yrk – Yes-related kinase in Danio rerio

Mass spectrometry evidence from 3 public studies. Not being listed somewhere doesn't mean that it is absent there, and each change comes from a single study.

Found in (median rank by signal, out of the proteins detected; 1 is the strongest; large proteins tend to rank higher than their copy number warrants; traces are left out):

• endothelial cells — #1200 of 2000 (1 study)
• ventricle — #2000 of 5000 (1 study)
• atrium — #2200 of 5300 (1 study)
• larval trunk — #4300 of 6800 (1 study)